## TMED1 (Transmembrane emp24 domain-containing protein 1) in Homo sapiens [Q13445] (entries 1 to 203 of 609)

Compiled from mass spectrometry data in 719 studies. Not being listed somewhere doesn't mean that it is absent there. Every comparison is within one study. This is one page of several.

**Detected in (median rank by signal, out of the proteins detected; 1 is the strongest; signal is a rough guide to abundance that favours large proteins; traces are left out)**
- cardiac microtissue  #200 of 3300 (1 study)
- LPS141 cells  #370 of 6600 (1 study)
- occipital artery  #580 of 4200 (1 study)
- temporal artery  #600 of 4200 (1 study)
- differentiated neural progenitor cells  #770 of 5900 (1 study)
- jejunal enteroids  #1200 of 6700 (1 study)
- stem cell-derived islets  #1000 of 4700 (1 study)
- hepatic stellate cells  #1300 of 6400 (1 study)
- 2-cell embryo  #1300 of 6100 (1 study)
- blood  #990 of 3400 (1 study)
- Hs 578T cells  #1300 of 5800 (1 study)
- induced hepatocytes  #1300 of 5900 (1 study)
- liver sinusoidal endothelial cells  #1500 of 6800 (1 study)
- prostate cancer organoids  #1600 of 7100 (1 study)
- jejunal enterocytes  #1500 of 6200 (1 study)
- EBC-1 cells  #1400 of 5000 (2 studies, 910 to 1900)
- myocardium  #1100 of 2800 (1 study)
- skin tumor  #1600 of 6500 (1 study)
- cultured adipocytes  #1600 of 6000 (1 study)
- endothelial colony forming cells  #1800 of 8300 (1 study)
- CD4+ CAR-T cells  #1500 of 5100 (1 study)
- NCI-H1975 cells  #1500 of 5500 (2 studies, 990 to 2000)
- germinal vesicle oocytes  #1600 of 6000 (1 study)
- AC16 cells  #1700 of 6500 (2 studies, 1400 to 2000)
- microglia  #1800 of 7200 (1 study)
- KM12C cells  #1700 of 6800 (1 study)
- BT40 cells  #1400 of 4600 (1 study)
- hTERT-BJ-5ta fibroblasts  #1000 of 2300 (1 study)
- jejunal mucosa  #1700 of 6400 (1 study)
- iPSC-derived midbrain dopaminergic neurons  #1800 of 6800 (2 studies, 1800 to 1900)
- cardiac endothelial cells  #2100 of 8400 (1 study)
- aortic endothelial cells  #2100 of 8600 (1 study)
- amniotic fluid cells  #1200 of 2700 (1 study)
- iPSC-derived endothelial cells  #1900 of 6700 (1 study)
- left ventricle  #1800 of 5800 (2 studies, 1300 to 2200)
- NCI-H660 cells  #2200 of 9500 (1 study)
- KM12SM cells  #1900 of 6700 (1 study)
- articular chondrocytes  #2000 of 7200 (1 study)
- iPSC-derived cardioids  #1600 of 4600 (1 study)
- iPSC-derived cardiomyocytes  #1800 of 6000 (5 studies, 1400 to 2300)
- exocrine pancreas  #1800 of 5800 (2 studies, 1300 to 2300)
- urinary bladder  #1600 of 4600 (1 study)
- blood outgrowth endothelial cells  #2200 of 8300 (1 study)
- placenta barrier model  #2000 of 7000 (1 study)
- SK-MEL-147 cells  #2200 of 8000 (1 study)
- liver endothelial cells  #2200 of 8400 (1 study)
- BxPC-3 cells  #1400 of 3400 (2 studies)
- hepatocytes  #1600 of 4300 (6 studies, 1400 to 2300)
- mesenchymal stem cells  #1300 of 3000 (2 studies, 570 to 2100)
- patient-derived tumoroids  #2000 of 6600 (1 study)
- cytotrophoblast progenitor cells  #1300 of 2900 (1 study)
- leukemic stem/progenitor cells  #2200 of 7800 (1 study)
- BLM cells  #2200 of 7700 (1 study)
- differentiated neurons  #1400 of 3200 (1 study)
- SCC-25 cells  #1400 of 3300 (1 study)
- amnion  #1200 of 2100 (1 study)
- HUVEC  #2100 of 6500 (5 studies, 1800 to 4200)
- SK-MEL-28 cells  #2700 of 11000 (1 study)
- diffuse intrinsic pontine glioma cells  #1500 of 3300 (1 study)
- pluripotent stem cells  #1900 of 5600 (1 study)
- mobilized peripheral blood CD34+ cells  #2400 of 8300 (1 study)
- KYSE-270 cells  #2400 of 8300 (1 study)
- mature monocyte-derived dendritic cells (Homo sapiens with human herpesvirus 1)  #1600 of 3800 (1 study)
- BT-549 cells  #2200 of 7000 (3 studies, 1900 to 3100)
- hESC-derived organoids  #2200 of 7200 (1 study)
- primary hepatocytes  #1900 of 5400 (2 studies)
- cultured cancer cells  #2400 of 8300 (1 study)
- peripheral blood mononuclear cells  #2000 of 5900 (2 studies, 1900 to 2200)
- granulosa cells  #1700 of 4000 (4 studies, 1300 to 2200)
- iPSC-derived astrocytes  #2200 of 6800 (4 studies, 1200 to 4200)
- HMEC-1 cells  #1500 of 3300 (1 study)
- small airway  #1400 of 2600 (1 study)
- valve interstitial cells  #2300 of 7600 (1 study)
- pancreatic islets  #2000 of 5800 (2 studies, 1700 to 2400)
- skin organoid epidermis  #2300 of 7100 (1 study)
- brain endothelial cells  #2500 of 8500 (1 study)
- platelets  #1700 of 3800 (2 studies, 620 to 2700)
- HepG2 cells  #2200 of 6700 (17 studies, middle half 2100 to 2300)
- urine  #1200 of 2000 (3 studies, 590 to 1300)
- lung endothelial cells  #2500 of 8500 (1 study)
- RH36 cells  #1800 of 4300 (1 study)
- fibroblasts  #2400 of 7300 (3 studies, 2300 to 3100)
- liver spheroids  #2100 of 5900 (1 study)
- bone marrow mesenchymal stromal cells  #1900 of 4800 (2 studies, 1600 to 2300)
- PC-3 cells  #2300 of 6600 (8 studies, middle half 2200 to 2600)
- kidney organoids  #1700 of 3800 (2 studies, 1600 to 1900)
- meningioma  #1300 of 2100 (1 study)
- mammary xenograft tumor (Homo sapiens with Mus musculus)  #2500 of 8100 (1 study)
- 1411H cells  #1300 of 2100 (1 study)
- HFF-1 cells (Homo sapiens with Monkeypox virus)  #1600 of 3000 (1 study)
- adrenal gland  #2400 of 6900 (2 studies, 1500 to 3200)
- ABC-1 cells  #1600 of 3300 (1 study)
- BE(2)-C cells  #2500 of 7400 (1 study)
- NCH82 cells  #1500 of 2600 (1 study)
- EA.hy926 cells  #2500 of 7900 (2 studies)
- CaOV3 cells  #2000 of 5000 (1 study)
- cardiac fibroblasts  #1800 of 3900 (1 study)
- MCF-7 cells  #2300 of 6400 (19 studies, middle half 1800 to 2700)
- SK-MEL-2 cells  #2400 of 6600 (1 study)
- H1975 cells  #1600 of 3000 (1 study)
- TT cells  #2600 of 8100 (1 study)
- meibomian gland carcinoma cells  #1800 of 3800 (1 study)
- SUM159PT cells  #2400 of 6400 (3 studies, 1700 to 4200)
- pancreatic duct-like organoids  #2100 of 5200 (2 studies, 1100 to 3100)
- iPSC-derived dopaminergic neurons  #2800 of 8800 (1 study)
- SW480 cells  #2500 of 7400 (6 studies, 1200 to 5600)
- LGG275 astrocytoma cells  #2200 of 5300 (1 study)
- T47D cells  #2300 of 5900 (3 studies, 2300 to 2600)
- blastocyst  #2200 of 5800 (1 study)
- lung tumor  #2400 of 6800 (2 studies, 2200 to 2700)
- SU.86.86 cells  #2600 of 7900 (1 study)
- lentoid bodies  #2800 of 8700 (1 study)
- pancreatic cancer cells  #2400 of 6300 (3 studies, 2300 to 4700)
- honeycomb cyst airway  #1800 of 3500 (1 study)
- Patu-T cells  #1600 of 2800 (1 study)
- thyroid gland  #1900 of 4100 (2 studies, 1600 to 2300)
- pancreatic ductal adenocarcinoma xenograft (Homo sapiens with Mus musculus)  #1600 of 2800 (1 study)
- kidney endothelial cells  #2800 of 8500 (1 study)
- glioblastoma stem cells  #1500 of 2500 (1 study)
- intestinal organoid monolayers (Homo sapiens with microbial community)  #2400 of 6300 (1 study)
- IMR-32 cells  #1700 of 3200 (1 study)
- HPAF-II cells  #1800 of 3400 (2 studies, 1300 to 2300)
- breast tumor  #2100 of 4700 (4 studies, 940 to 4000)
- skeletal muscle fibers  #1400 of 2200 (1 study)
- A431 cells  #2700 of 7900 (3 studies, 2300 to 5300)
- Capan-2 cells  #2100 of 4900 (1 study)
- NCI-H2030 cells  #2300 of 5600 (2 studies, 1800 to 2800)
- ovarian tumor  #2600 of 7300 (3 studies, 2500 to 2700)
- telencephalic organoids  #2400 of 5900 (1 study)
- myotubes  #2100 of 4800 (1 study)
- retinal pigment epithelium  #2600 of 7100 (1 study)
- neural progenitor cells  #2500 of 6500 (2 studies, 2200 to 2800)
- double-positive cells  #2300 of 5800 (1 study)
- H4 cells  #2200 of 5100 (1 study)
- DKFZ-BT66 cells  #2400 of 5700 (1 study)
- pancreas  #2500 of 6300 (2 studies, 2100 to 2900)
- H1299 cells  #2700 of 7500 (2 studies, 2000 to 3400)
- liver  #2200 of 4900 (15 studies, middle half 1800 to 2500)
- pancreatic β-like cell spheroids  #1500 of 2400 (1 study)
- SW620 cells  #2600 of 6800 (3 studies, 2000 to 3600)
- proximal tubular epithelial cells  #2500 of 6400 (1 study)
- U-87 MG cells  #2700 of 7400 (3 studies, 1300 to 3600)
- breast  #2700 of 7300 (1 study)
- bone marrow plasma cells  #2000 of 3900 (1 study)
- pancreatic tumor epithelium  #1800 of 3200 (1 study)
- umbilical vein endothelial cells  #2400 of 5900 (3 studies, 2300 to 2500)
- medulloblastoma tumor  #2900 of 8300 (1 study)
- epithelium overlying fibroblastic foci  #1600 of 2500 (1 study)
- colon goblet cells  #2600 of 6800 (1 study)
- SK-N-BE(2) cells  #2600 of 6600 (2 studies, 1900 to 3400)
- thoracic aorta  #2700 of 6800 (1 study)
- SQ20B cells  #1800 of 3200 (1 study)
- bile duct  #2200 of 4600 (1 study)
- coronary artery smooth muscle cells  #1900 of 3600 (2 studies, 1800 to 2100)
- LNCaP cells  #2600 of 6300 (5 studies, 2000 to 4100)
- U2OS cells  #2600 of 6400 (13 studies, middle half 2100 to 2900)
- rectal cancer  #2100 of 4000 (1 study)
- AML cells  #2500 of 6000 (3 studies, 1500 to 4100)
- 3D bone model  #1900 of 3300 (1 study)
- monocyte-derived mature dendritic cells  #2100 of 3900 (1 study)
- MDA-MB-231 cells  #2500 of 5600 (18 studies, middle half 2100 to 3100)
- skin fibroblasts  #2200 of 4500 (4 studies, 1200 to 2300)
- ARPE-19 cells  #2700 of 6600 (2 studies, 2500 to 2900)
- KM12 cells  #2500 of 5500 (2 studies, 2400 to 2500)
- RD cells  #2900 of 7700 (2 studies, 2600 to 3300)
- sperm  #2300 of 5000 (5 studies, 1300 to 2600)
- neurons  #2500 of 5800 (1 study)
- CD4+ T cells  #2900 of 7700 (2 studies, 2300 to 3600)
- QBI-293 cells  #2800 of 7000 (1 study)
- SET-2 cells  #2600 of 5900 (1 study)
- brain microvascular endothelial cells  #2400 of 5100 (4 studies, 2200 to 2700)
- AMO-1 cells  #2400 of 5300 (1 study)
- NCI-H838 cells  #1900 of 3100 (1 study)
- VCaP cells  #2800 of 7100 (1 study)
- patient-derived glioblastoma cells  #2200 of 4100 (1 study)
- HEK293T cells  #2600 of 6000 (22 studies, middle half 2400 to 3200)
- iPSC-derived cardiac cells  #2800 of 6800 (1 study)
- prostate cancer cells  #3100 of 8400 (2 studies, 2800 to 3400)
- neuroepithelial stem cells  #1900 of 3200 (1 study)
- monocyte-derived macrophages  #2600 of 5700 (5 studies, 1900 to 3300)
- SaOS-2 cells  #2800 of 7000 (1 study)
- hepatocyte spheroids  #2000 of 3400 (2 studies, 1900 to 2100)
- monocyte-derived mature dendritic cells (Homo sapiens with Human alphaherpesvirus 1)  #2100 of 3900 (1 study)
- HFF-1 cells (Homo sapiens with Human betaherpesvirus 5)  #2400 of 5100 (1 study)
- SGBS preadipocytes  #1700 of 2600 (1 study)
- meninges  #1900 of 3100 (1 study)
- gingival fibroblasts (Homo sapiens with Human alphaherpesvirus 1)  #2500 of 5200 (1 study)
- BT-474 cells  #3000 of 7700 (2 studies, 2800 to 3200)
- UT-7 cells  #2600 of 5900 (1 study)
- Caco-2 cells  #2400 of 4700 (4 studies, 1600 to 3800)
- HFF-1 cells  #2400 of 4700 (4 studies, 1800 to 3000)
- MV4-11 cells  #2900 of 7000 (4 studies, 1600 to 3600)
- induced neurons  #3000 of 7600 (3 studies, 3000 to 4700)
- exocrine pancreas parenchyma  #2600 of 5900 (1 study)
- bronchoalveolar lavage fluid  #2300 of 4600 (1 study)
- mature monocyte-derived dendritic cells (Homo sapiens with human herpesvirus 2)  #2100 of 3800 (1 study)
- synovial fibroblasts  #2700 of 6000 (1 study)
- CD8+ CAR-T cells  #2800 of 6400 (1 study)
- N/TERT-1 keratinocytes  #2900 of 6900 (1 study)
- HEK293 cells  #2900 of 7100 (28 studies, middle half 2200 to 3700)
- subcutaneous adipose tissue  #2400 of 4800 (2 studies)
- bone marrow mesenchymal stem cells  #2200 of 4000 (1 study)
- HepAD38 cells  #2300 of 4400 (1 study)